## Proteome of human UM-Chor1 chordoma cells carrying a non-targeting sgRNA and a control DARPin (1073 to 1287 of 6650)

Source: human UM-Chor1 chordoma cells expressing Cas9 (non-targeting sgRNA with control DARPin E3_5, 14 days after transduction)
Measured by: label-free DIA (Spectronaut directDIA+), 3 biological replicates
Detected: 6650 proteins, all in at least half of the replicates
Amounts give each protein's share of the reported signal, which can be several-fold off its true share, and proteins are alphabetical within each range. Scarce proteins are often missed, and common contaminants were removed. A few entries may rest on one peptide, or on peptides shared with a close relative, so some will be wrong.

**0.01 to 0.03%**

ABCB6
ABHD12
ACAT1
ACBD3
ADAR
ADK
ADSL
ADSS2
AGL
ALAD
ALDH3A2
ALG5
ANP32A
ANXA13
ANXA8L1
AP1B1
AP3M1
ASAH1
ATG9A
ATP1B1
ATXN2L
AUP1
B2M
BASP1
BOLA2
BTF3
BTF3L4
C11orf54
CALD1
CAPRIN1
CCDC124
CDIPT
CDK18
CLIP1
CLPTM1
COL6A3
COPS3
COPS4
CSDE1
CSNK2B
CTSB
CYFIP1
DBN1
DCPS
DCTN3
DDRGK1
DDX18
DDX23
DEK
DENR
DNAJA1
DNAJC11
DNM1L
DYNC1I2
DYNC1LI2
EBP
EGFR
EIF2A
EIF2S3
EIF5
ELOB
EMD
ENAH
ENO3
ENSEMBL:ENSBTAP00000024146 (taurus) similar to alpha-2-macroglobulin isoform 1)
EPB41L2
FAM120A
FAM162A
FAM3C
FBXL18
FH
FHL2
FUBP1
GALNT2
GALNT3
GDA
GET4
GIPC1
GMPPA
GNAI1
GNS
GOLPH3
GPS1
GSDMD
GTPBP4
GUSB
GYS1
H1-3
HEXB
HINT1
HNRNPH2
HP1BP3
HSP90AB4P
IGF2R
ILVBL
IPO5
IVD
JPT2
KARS1
KDSR
KPNA3
LPCAT1
LPCAT2
LRRC47
LRRFIP1
LYPLAL1
MAPK3
MAPK9
MCM2
MCM4
MESD
MYLK
NAA15
NAA50
NAPA
NCKAP1
NDRG1
NEDD4L
NLN
NOP58
NPLOC4
NSUN5
NUP155
NXN
OGFR
PALLD
PALS2
PCK2
PDE6D
PGAM5
PI4KA
PISD
PITRM1
PMM2
PPP1R7
PRAF2
PREB
PRKAR2A
PRPF6
PRPH
PRPS1
PSMC6
PSMD6
PSMD9
PTMA
PTRH2
PXK
QARS1
RAB34
RAB35
RABGGTA
RCC2
RDX
RECQL
RPL39/RPL39P5
RPS26
RPS27L
RRM1
RRM2B
RUVBL1
SAR1B
SART3
SCP2
SEC13
SEC61A1
SEC62
SEC63
SH3BP4
SH3KBP1
SLC25A10
SLC25A13
SLC27A1
SLFN11
SLIRP
SMS
SNRPA
SNX5
SPAG9
SPCS3
SPG21
SRPRB
SRRT
SRSF2
STK10
STT3B
STX7
TANC1
TARDBP
TBC1D9B
TCOF1
TIAL1
TIMM44
TIMM50
TMEM126A
TMEM167A
TMEM214
TOLLIP
TOP1
TPT1
TRA2A
TRIP10
TSG101
TWF2
UAP1
UBE2Z
UQCRC1
USO1
USP14
USP39
VAPB
VPS13A
VPS29
VTA1
WDR18
XPOT